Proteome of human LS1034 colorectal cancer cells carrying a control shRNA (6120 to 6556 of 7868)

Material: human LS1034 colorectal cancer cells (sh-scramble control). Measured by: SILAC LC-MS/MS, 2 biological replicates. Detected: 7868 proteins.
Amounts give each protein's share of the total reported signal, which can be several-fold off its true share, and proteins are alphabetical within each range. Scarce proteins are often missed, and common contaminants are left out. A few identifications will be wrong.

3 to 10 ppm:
• Abl interactor 2 (ABI2)
• Tyrosine-protein kinase ABL1 (ABL1)
• Tyrosine-protein kinase ABL2 (ABL2)
• Acyl-CoA dehydrogenase family member 11 (ACAD11)
• Adrenocortical dysplasia protein homolog (ACD)
• Acrosin-binding protein (ACRBP)
• Arf-GAP with dual PH domain-containing protein 1 (ADAP1)
• Uncharacterized aarF domain-containing protein kinase 5 (ADCK5)
• Adenylate cyclase type 3 (ADCY3)
• ADP-ribosylhydrolase ARH1 (ADPRH)
• Arf-GAP with GTPase, ANK repeat and PH domain-containing protein 3 (AGAP3)
• Transcription factor Gibbin (AHDC1)
• A-kinase anchor protein 11 (AKAP11)
• UDP-N-acetylglucosamine transferase subunit ALG14 (ALG14)
• Nucleic acid dioxygenase ALKBH1 (ALKBH1)
• E3 ubiquitin-protein ligase AMFR (AMFR)
• Ankyrin repeat domain-containing protein 13A (ANKRD13A)
• Ankyrin repeat domain-containing protein 27 (ANKRD27)
• Ankyrin repeat domain-containing protein 39 (ANKRD39)
• Ankyrin repeat domain-containing protein 40 (ANKRD40)
• Annexin A13 (ANXA13)
• AP-1 complex subunit sigma-2 (AP1S2)
• AP-5 complex subunit sigma-1 (AP5S1)
• Gamma-secretase subunit APH-1A (APH1A)
• AT-rich interactive domain-containing protein 5B (ARID5B)
• ARL14 effector protein (ARL14EP)
• Aryl hydrocarbon receptor nuclear translocator (ARNT)
• Arrestin-C (ARR3)
• Ankyrin repeat and SOCS box protein 1 (ASB1)
• Ankyrin repeat and SOCS box protein 6 (ASB6)
• Cyclic AMP-dependent transcription factor ATF-2 (ATF2)
• Atrophin-1 (ATN1)
• ATPase inhibitor, mitochondrial (ATP5IF1)
• V-type proton ATPase subunit G 1 (ATP6V1G1)
• Beta-1,4-galactosyltransferase 5 (B4GALT5)
• BAR/IMD domain-containing adapter protein 2-like 2 (BAIAP2L2)
• Bcl-2 homologous antagonist/killer (BAK1)
• Protein BANP (BANP)
• Bcl-2-like protein 12 (BCL2L12)
• BCLAF1 and THRAP3 family member 3 (BCLAF3)
• Dehydrogenase/reductase SDR family member 6 (BDH2)
• Baculoviral IAP repeat-containing protein 5 (BIRC5)
• Bridge-like lipid transfer protein family member 3A (BLTP3A)
• Bromodomain-containing protein 9 (BRD9)
• Transcription factor IIIB 90 kDa subunit (BRF1)
• Fanconi anemia group J protein (BRIP1)
• Bromodomain and WD repeat-containing protein 1 (BRWD1)
• BTB/POZ domain-containing protein 2 (BTBD2)
• Biotinidase (BTD)
• Uncharacterized protein C14orf119 (C14orf119)
• Uncharacterized protein C1orf198 (C1orf198)
• Uncharacterized protein C1orf226 (C1orf226)
• CDK2-associated and cullin domain-containing protein 1 (CACUL1)
• Caspase recruitment domain-containing protein 10 (CARD10)
• E3 SUMO-protein ligase CBX4 (CBX4)
• Coiled-coil and C2 domain-containing protein 1B (CC2D1B)
• Coiled-coil domain-containing protein 71 (CCDC71)
• Cerebral cavernous malformations 2 protein (CCM2)
• Cyclin-A2 (CCNA2)
• Cyclin-L2 (CCNL2)
• Cell cycle progression protein 1 (CCPG1)
• HLA class II histocompatibility antigen gamma chain (CD74)
• Cdc42 effector protein 1 (CDC42EP1)
• Cyclin-dependent kinase inhibitor 2A (CDKN2A/CDKN2B)
• CCAAT/enhancer-binding protein beta (CEBPB)
• Cadherin EGF LAG seven-pass G-type receptor 2 (CELSR2)
• Centromere protein I (CENPI)
• Centromere protein S (CENPS)
• Centromere protein U (CENPU)
• Centrosomal protein of 120 kDa (CEP120)
• Centrosomal protein of 170 kDa (CEP170)
• Centrosomal protein of 57 kDa (CEP57)
• Centrosomal protein of 83 kDa (CEP83)
• Cyclin-dependent kinases regulatory subunit 1 (CKS1B)
• COMM domain-containing protein 6 (COMMD6)
• Carboxypeptidase A4 (CPA4)
• EF-hand calcium-binding domain-containing protein 4A (CRACR2B)
• Casein kinase I isoform epsilon (CSNK1E)
• Beta-catenin-interacting protein 1 (CTNNBIP1)
• Cytochrome P450 4F11 (CYP4F11/CYP4F12)
• Death-associated protein kinase 2 (DAPK2)
• DDB1- and CUL4-associated factor 6 (DCAF6)
• Sphingolipid delta(4)-desaturase DES1 (DEGS1)
• Deubiquitinase DESI2 (DESI2)
• Microprocessor complex subunit DGCR8 (DGCR8)
• Dehydrogenase/reductase SDR family member 13 (DHRS13)
• Disco-interacting protein 2 homolog A (DIP2A)
• Divergent protein kinase domain 2A (DIPK2A)
• DnaJ homolog subfamily C member 30, mitochondrial (DNAJC30)
• Dolichol kinase (DOLK)
• Protein DOP1B (DOP1B)
• DNA damage-regulated autophagy modulator protein 2 (DRAM2)
• tRNA-uridine aminocarboxypropyltransferase 2 (DTWD2)
• Dual specificity protein phosphatase 14 (DUSP14)
• Dual specificity tyrosine-phosphorylation-regulated kinase 1A (DYRK1A/DYRK1B)
• E3 ubiquitin-protein ligase DZIP3 (DZIP3)
• EH domain-containing protein 3 (EHD3)
• Eukaryotic translation initiation factor 4E-binding protein 2 (EIF4EBP2)
• Protein enabled homolog (ENAH)
• Ectoderm-neural cortex protein 1 (ENC1)
• Bis(5'-adenosyl)-triphosphatase ENPP4 (ENPP4)
• Ectonucleoside triphosphate diphosphohydrolase 2 (ENTPD2)
• Ephrin type-B receptor 4 (EPHB4)
• Epoxide hydrolase 4 (EPHX4)
• Epsin-2 (EPN2)
• Glutamate-rich protein 1 (ERICH1)
• Electron transfer flavoprotein regulatory factor 1 (ETFRF1)
• F1MER7
• Protein FAM184A (FAM184A)
• F-box/LRR-repeat protein 15 (FBXL15)
• F-box/WD repeat-containing protein 2 (FBXW2)
• Fasciculation and elongation protein zeta-2 (FEZ2)
• Forkhead-associated domain-containing protein 1 (FHAD1)
• Fidgetin-like protein 1 (FIGNL1)
• Folliculin (FLCN)
• FLYWCH-type zinc finger-containing protein 1 (FLYWCH1)
• Hepatocyte nuclear factor 3-beta (FOXA2)
• Forkhead box protein J3 (FOXJ3)
• Protein FRA10AC1 (FRA10AC1)
• FSD1-like protein (FSD1L)
• Furin (FURIN)
• Gamma-aminobutyric acid receptor-associated protein (GABARAP)
• Guanylate-binding protein 3 (GBP3)
• Gem-associated protein 2 (GEMIN2)
• GRB10-interacting GYF protein 1 (GIGYF1)
• Glycerol kinase (GK/GK3)
• Golgi-associated plant pathogenesis-related protein 1 (GLIPR2)
• N-acetylglucosamine-1-phosphotransferase subunit gamma (GNPTG)
• GON-4-like protein (GON4L)
• G patch domain-containing protein 11 (GPATCH11)
• Vasculin (GPBP1)
• General transcription factor IIH subunit 3 (GTF2H3)
• Glucoside xylosyltransferase 1 (GXYLT1)
• GDNF-inducible zinc finger protein 1 (GZF1)
• Small RNA 2'-O-methyltransferase (HENMT1)
• Homeobox protein Hox-A11 (HOXA11)
• Heparan-sulfate 6-O-sulfotransferase 2 (HS6ST2)
• 17-beta-hydroxysteroid dehydrogenase type 2 (HSD17B2)
• Hyccin 2 (HYCC2)
• Protein-S-isoprenylcysteine O-methyltransferase (ICMT)
• Alpha-L-iduronidase (IDUA)
• Intraflagellar transport protein 43 homolog (IFT43)
• Intraflagellar transport protein 52 homolog (IFT52)
• Intraflagellar transport protein 70A (IFT70A/IFT70B)
• Immunoglobulin superfamily member 3 (IGSF3)
• Cytokine receptor common subunit gamma (IL2RG)
• Innate immunity activator protein (INAVA)
• Inhibitor of growth protein 3 (ING3)
• Phosphatidylinositide phosphatase SAC2 (INPP5F)
• Inositol polyphosphate 5-phosphatase K (INPP5K)
• Importin-13 (IPO13)
• Interferon regulatory factor 7 (IRF7)
• Integrin alpha-9 (ITGA9)
• Inositol-trisphosphate 3-kinase B (ITPKB)
• 2-oxoglutarate and iron-dependent oxygenase JMJD4 (JMJD4)
• Histone acetyltransferase KAT6A (KAT6A)
• Kelch repeat and BTB domain-containing protein 2 (KBTBD2)
• Keratinocyte differentiation factor 1 (KDF1)
• KH domain-containing, RNA-binding, signal transduction-associated protein 3 (KHDRBS3)
• Uncharacterized protein KIAA0232 (KIAA0232)
• Kinesin-like protein KIF18A (KIF18A)
• Kit ligand (KITLG)
• Kelch-like protein 9 (KLHL9)
• Histone-lysine N-methyltransferase 2C (KMT2C)
• Krev interaction trapped protein 1 (KRIT1)
• Leukocyte receptor cluster member 1 (LENG1)
• Phospholysine phosphohistidine inorganic pyrophosphate phosphatase (LHPP)
• Octanoyl-[acyl-carrier-protein]:protein N-octanoyltransferase LIPT2, mitochondrial (LIPT2)
• LIM and cysteine-rich domains protein 1 (LMCD1)
• Protein LRATD2 (LRATD2)
• Leucine-rich repeat-containing protein 27 (LRRC27)
• Tumor necrosis factor receptor superfamily member 3 (LTBR)
• MAD2L1-binding protein (MAD2L1BP)
• MANSC domain-containing protein 1 (MANSC1)
• Mitogen-activated protein kinase kinase kinase 4 (MAP3K4)
• Meiosis regulator and mRNA stability factor 1 (MARF1)
• MARVEL domain-containing protein 3 (MARVELD3)
• MAU2 chromatid cohesion factor homolog (MAU2)
• Myc-associated zinc finger protein (MAZ)
• Myelin basic protein (MBP)
• Methylmalonyl-CoA epimerase, mitochondrial (MCEE)
• Mediator of RNA polymerase II transcription subunit 10 (MED10)
• Mediator of RNA polymerase II transcription subunit 13-like (MED13L)
• Mediator of RNA polymerase II transcription subunit 31 (MED31)
• Ribosome assembly protein METTL17, mitochondrial (METTL17)
• Alpha-1,6-mannosylglycoprotein 6-beta-N-acetylglucosaminyltransferase A (MGAT5)
• E3 ubiquitin-protein ligase Midline-1 (MID1)
• Mitoguardin 2 (MIGA2)
• Multiple myeloma tumor-associated protein 2 (MMTAG2)
• Motile sperm domain-containing protein 1 (MOSPD1)
• Male-specific lethal 1 homolog (MSL1)
• Mitochondrial amidoxime-reducing component 1 (MTARC1)
• Mdm2-binding protein (MTBP)
• Methylenetetrahydrofolate reductase (NADPH) (MTHFR)
• Structure-specific endonuclease subunit MUS81 (MUS81)
• Myosin-10 (MYH10)
• Mitotic-spindle organizing protein 2B (MZT2B)
• NEDD4-binding protein 2 (N4BP2)
• NAD kinase (NADK)
• N-acetylglucosamine-1-phosphodiester alpha-N-acetylglucosaminidase (NAGPA)
• N-acyl-phosphatidylethanolamine-hydrolyzing phospholipase D (NAPEPLD)
• Alpha/beta-tubulin-N-acetyltransferase 9 (NAT9)
• Nuclear receptor coactivator 4 (NCOA4)
• NEDD4 family-interacting protein 2 (NDFIP2)
• Neuralized-like protein 4 (NEURL4)
• NF-kappa-B inhibitor alpha (NFKBIA)
• NIPA-like protein 2 (NIPAL2)
• NK-tumor recognition protein (NKTR)
• Nicotinamide/nicotinic acid mononucleotide adenylyltransferase 1 (NMNAT1)
• Protein NPAT (NPAT)
• Protein N-terminal glutamine amidohydrolase (NTAQ1)
• FMR1-interacting protein NUFIP1 (NUFIP1)
• Optic atrophy 3 protein (OPA3)
• Oxysterol-binding protein 2 (OSBP2)
• tRNA N6-adenosine threonylcarbamoyltransferase, mitochondrial (OSGEPL1)
• Ubiquitin thioesterase otulin (OTULIN)
• Oxidoreductase-like domain-containing protein 1 (OXLD1)
• Polyadenylate-binding protein 4-like (PABPC4L)
• PAN2-PAN3 deadenylation complex catalytic subunit PAN2 (PAN2)
• Pantothenate kinase 1 (PANK1)
• Pre-B-cell leukemia transcription factor 2 (PBX2)
• Polycomb group RING finger protein 1 (PCGF1)
• Polycomb group RING finger protein 6 (PCGF6)
• Pecanex-like protein 3 (PCNX3)
• Programmed cell death protein 2 (PDCD2)
• Peroxisome assembly protein 12 (PEX12)
• Peroxisomal targeting signal 2 receptor (PEX7)
• Profilin-2 (PFN2)
• Protein-glucosylgalactosylhydroxylysine glucosidase (PGGHG)
• Glucose 1,6-bisphosphate synthase (PGM2L1)
• PH domain leucine-rich repeat-containing protein phosphatase 1 (PHLPP1)
• Phosphatidylinositol N-acetylglucosaminyltransferase subunit A (PIGA)
• 1-phosphatidylinositol 3-phosphate 5-kinase (PIKFYVE)
• Homeobox protein PKNOX1 (PKNOX1/PKNOX2)
• Urokinase plasminogen activator surface receptor (PLAUR)
• Pleckstrin homology domain-containing family G member 2 (PLEKHG2)
• Pleckstrin homology domain-containing family M member 1 (PLEKHM1)
• Arginine/serine-rich protein PNISR (PNISR)
• Calcium-independent phospholipase A2-gamma (PNPLA8)
• Protein O-glucosyltransferase 2 (POGLUT2)
• DNA-directed RNA polymerase III subunit RPC7 (POLR3G)
• Protein O-mannose kinase (POMK)
• Protein kinase C zeta type (PRKCZ)
• PRKR-interacting protein 1 (PRKRIP1)
• Protein arginine N-methyltransferase 9 (PRMT9)
• Pre-mRNA-splicing factor 18 (PRPF18)
• Proline-rich protein 12 (PRR12)
• Phosphatidylserine synthase 2 (PTDSS2)
• tRNA pseudouridine(38/39) synthase (PUS3)
• PWWP domain-containing protein 2A (PWWP2A)
• Peroxisomal membrane protein 2 (PXMP2)
• Peroxisomal membrane protein 4 (PXMP4)
• Glycogen phosphorylase, muscle form (PYGM)
• Pygopus homolog 2 (PYGO2)
• Coiled-coil domain-containing protein R3HCC1L (R3HCC1L)
• Rab11 family-interacting protein 4 (RAB11FIP4)
• Ras-related protein Rab-17 (RAB17)
• Rab-like protein 2B (RABL2B/RABL2A)
• DNA repair protein RAD51 homolog 3 (RAD51C)
• DNA repair and recombination protein RAD54B (RAD54B)
• Cell cycle checkpoint control protein RAD9A (RAD9A)
• Retinoic acid-induced protein 1 (RAI1)
• RNA guanine-N7 methyltransferase activating subunit (RAMAC/RAMACL)
• Ras association domain-containing protein 6 (RASSF6)
• RBBP8 N-terminal-like protein (RBBP8NL)
• Roquin-1 (RC3H1)
• Roquin-2 (RC3H2)
• Proto-oncogene c-Rel (REL)
• RELT-like protein 1 (RELL1)
• Reticulophagy regulator 2 (RETREG2)
• RNA exonuclease 1 homolog (REXO1)
• E3 ubiquitin-protein ligase RFWD3 (RFWD3)
• Regucalcin (RGN)
• Regulator of G-protein signaling 19 (RGS19)
• Rho-related GTP-binding protein RhoD (RHOD)
• Guanine nucleotide exchange factor subunit RIC1 (RIC1)
• Required for meiotic nuclear division protein 1 homolog (RMND1)
• E3 ubiquitin-protein transferase RMND5A (RMND5A)
• E3 ubiquitin-protein ligase RNF115 (RNF115)
• E3 ubiquitin-protein ligase RNF220 (RNF220)
• E3 ubiquitin-protein ligase RNFT1 (RNFT1)
• SAC3 domain-containing protein 1 (SAC3D1)
• Sterile alpha motif domain-containing protein 9-like (SAMD9L)
• Store-operated calcium entry-associated regulatory factor (SARAF)
• Myotubularin-related protein 13 (SBF2)
• Succinate dehydrogenase assembly factor 2, mitochondrial (SDHAF2)
• Sentrin-specific protease 1 (SENP1)
• Sentrin-specific protease 8 (SENP8)
• SH2B adapter protein 1 (SH2B1)
• Adapter SH3BGRL (SH3BGRL)
• SID1 transmembrane family member 2 (SIDT2)
• Serine/threonine-protein kinase SIK2 (SIK2)
• Solute carrier family 12 member 6 (SLC12A6)
• Sodium-dependent phosphate transporter 1 (SLC20A1)
• Peroxisomal membrane protein PMP34 (SLC25A17)
• Long-chain fatty acid transport protein 3 (SLC27A3)
• GDP-fucose transporter 1 (SLC35C1)
• Solute carrier family 35 member F2 (SLC35F2)
• Sodium-coupled neutral amino acid transporter 7 (SLC38A7)
• Neutral amino acid transporter 9 (SLC38A9)
• Large neutral amino acids transporter small subunit 4 (SLC43A2)
• Sodium bicarbonate cotransporter 3 (SLC4A7)
• Sodium- and chloride-dependent creatine transporter 1 (SLC6A8)
• Stromal membrane-associated protein 2 (SMAP2)
• Cyclic GMP-AMP phosphodiesterase SMPDL3A (SMPDL3A)
• snRNA-activating protein complex subunit 4 (SNAPC4)
• Smad nuclear-interacting protein 1 (SNIP1)
• Sorting nexin-29 (SNX29)
• Sortilin (SORT1)
• Sprouty-related, EVH1 domain-containing protein 2 (SPRED2)
• StAR-related lipid transfer protein 3 (STARD3)
• Serine/threonine-protein kinase 17B (STK17B)
• CST complex subunit STN1 (STN1)
• Syntaxin-binding protein 4 (STXBP4)
• Transcription factor SPT20 homolog (SUPT20H)
• Sushi domain-containing protein 1 (SUSD1)
• Histone-lysine N-methyltransferase SUV39H2 (SUV39H2)
• Synaptotagmin-1 (SYT1)
• Transcription initiation factor TFIID subunit 3 (TAF3)
• Transcription initiation factor TFIID subunit 8 (TAF8)
• Transport and Golgi organization protein 6 homolog (TANGO6)
• TATA box-binding protein-like 1 (TBPL1)
• Tyrosyl-DNA phosphodiesterase 2 (TDP2)
• Transcriptional enhancer factor TEF-1 (TEAD1)
• AP-4 complex accessory subunit Tepsin (TEPSIN)
• Transcription factor Dp-2 (TFDP2)
• TGF-beta receptor type-1 (TGFBR1)
• Trans-Golgi network integral membrane protein 2 (TGOLN2)
• Serine/threonine-protein kinase tousled-like 1 (TLK1)
• Transmembrane protein 120A (TMEM120A)
• Transmembrane protein 168 (TMEM168)
• Transmembrane protein 177 (TMEM177)
• Transmembrane protein 223 (TMEM223)
• Transmembrane protein 35B (TMEM35B)
• Transmembrane protein 39A (TMEM39A)
• Transmembrane protease serine 11E (TMPRSS11E)
• Protein O-mannosyl-transferase TMTC2 (TMTC2)
• TNFAIP3-interacting protein 2 (TNIP2)
• Trinucleotide repeat-containing gene 6C protein (TNRC6C)
• E3 ubiquitin-protein ligase Topors (TOPORS)
• Tumor protein p63-regulated gene 1-like protein (TPRG1L)
• Translocating chain-associated membrane protein 2 (TRAM2)
• Trafficking protein particle complex subunit 2B (TRAPPC2B/TRAPPC2)
• Trafficking protein particle complex subunit 6B (TRAPPC6B)
• E3 ubiquitin-protein ligase TRIM11 (TRIM11)
• E3 ubiquitin-protein ligase TRIM31 (TRIM31)
• E3 ubiquitin-protein ligase TRIM38 (TRIM38)
• Tetratricopeptide repeat protein 21B (TTC21B)
• Protein tweety homolog 3 (TTYH3)
• Ubiquitin-associated protein 1 (UBAP1)
• NEDD8-conjugating enzyme UBE2F (UBE2F)
• Ubiquitin-protein ligase E3B (UBE3B)
• Ceramide glucosyltransferase (UGCG)
• Ubiquitin carboxyl-terminal hydrolase 12 (USP12)
• Ubiquitin carboxyl-terminal hydrolase 30 (USP30)
• Ubiquitin carboxyl-terminal hydrolase 33 (USP33)
• Ubiquitin carboxyl-terminal hydrolase 42 (USP42)
• Vitamin D3 receptor (VDR)
• von Hippel-Lindau disease tumor suppressor (VHL)
• Intermembrane lipid transfer protein VPS13B (VPS13B)
• V-set and immunoglobulin domain-containing protein 10 (VSIG10)
• WD repeat and coiled-coil-containing protein (WDCP)
• WD repeat-containing protein 76 (WDR76)
• WD repeat-containing protein 81 (WDR81)
• WD repeat, SAM and U-box domain-containing protein 1 (WDSUB1)
• WD and tetratricopeptide repeats protein 1 (WDTC1)
• Telomerase Cajal body protein 1 (WRAP53)
• Xyloside xylosyltransferase 1 (XXYLT1)
• Xylosyltransferase 2 (XYLT2)
• YEATS domain-containing protein 2 (YEATS2)
• Protein archease (ZBTB8OS)
• Zinc finger CCCH domain-containing protein 8 (ZC3H8)
• Zinc finger CCHC domain-containing protein 10 (ZCCHC10)
• Zinc finger Y-chromosomal protein (ZFY)
• Zinc finger FYVE domain-containing protein 21 (ZFYVE21)
• Protrudin (ZFYVE27)
• Zinc finger MIZ domain-containing protein 1 (ZMIZ1)
• Zinc finger MYM-type protein 1 (ZMYM1)
• Zinc finger protein 195 (ZNF195)
• Zinc finger protein 24 (ZNF24)
• Zinc finger protein 277 (ZNF277)
• Zinc finger protein 416 (ZNF416)
• Zinc finger protein 765 (ZNF765)
• Zinc finger protein 768 (ZNF768)

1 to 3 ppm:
• Lysosomal cobalamin transporter ABCD4 (ABCD4)
• Ankyrin-3 (ANK3)
• BTB/POZ domain-containing protein 10 (BTBD10)
• Cell division cycle-associated 7-like protein (CDCA7L)
• Cyclin-dependent kinase inhibitor 3 (CDKN3)
• Cerebellar degeneration-related protein 2 (CDR2)
• Choline/ethanolaminephosphotransferase 1 (CEPT1)
• CLK4-associating serine/arginine rich protein (CLASRP)
• Clathrin heavy chain 2 (CLTCL1)
• Peroxisomal carnitine O-octanoyltransferase (CROT)
• CREB-regulated transcription coactivator 2 (CRTC2)
• m7GpppN-mRNA hydrolase (DCP2)
• Proepiregulin (EREG)
• G-protein coupled receptor 39 (GPR39)
• Little elongation complex subunit 2 (ICE2)
• Immunoglobulin lambda-like polypeptide 5 (IGLL5/IGLC3/IGLC2/…)
• INO80 complex subunit E (INO80E)
• IQ calmodulin-binding motif-containing protein 1 (IQCB1)
• Integral membrane protein 2C (ITM2C)
• Involucrin (IVL)
• JmjC domain-containing protein 8 (JMJD8)
• Kelch-like protein 25 (KLHL25)
• Volume-regulated anion channel subunit LRRC8D (LRRC8D)
• Microtubule-associated protein 1B (MAP1B)
• Microtubule-associated serine/threonine-protein kinase 3 (MAST3)
• Membrane-bound transcription factor site-2 protease (MBTPS2)
• Mucin-16 (MUC16)
• Serine/threonine-protein kinase Nek1 (NEK1)
• NF-kappa-B inhibitor-interacting Ras-like protein 2 (NKIRAS2)
• Protein N-terminal asparagine amidohydrolase (NTAN1)
• Calcium release-activated calcium channel protein 1 (ORAI1)
• Phagosome assembly factor 1 (PHAF1)
• Pituitary homeobox 1 (PITX1/PITX2)
• E3 ubiquitin-protein ligase Praja-2 (PJA2)
• R3H domain-containing protein 1 (R3HDM1)
• RING finger and CHY zinc finger domain-containing protein 1 (RCHY1)
• Inactive rhomboid protein 1 (RHBDF1)
• Rho family-interacting cell polarization regulator 1 (RIPOR1)
• Regulator of microtubule dynamics protein 2 (RMDN2)
• Protein rogdi homolog (ROGDI)
• Protein associated with UVRAG as autophagy enhancer (RUBCNL)
• Histone deacetylase complex subunit SAP30L (SAP30L)
• Semaphorin-3C (SEMA3C)
• snRNA-activating protein complex subunit 3 (SNAPC3)
• Transcription factor SOX-13 (SOX13)
• Thymidine kinase 2, mitochondrial (TK2)
• Trafficking protein particle complex subunit 13 (TRAPPC13)
• Thiosulfate sulfurtransferase/rhodanese-like domain-containing protein 2 (TSTD2)
• Thioredoxin-like protein 4B (TXNL4B)
• Ubinuclein-1 (UBN1)
• Ubiquitin carboxyl-terminal hydrolase 38 (USP38)
• Vacuolar ATPase assembly protein VMA22 (VMA22)
• WD repeat-containing protein 47 (WDR47)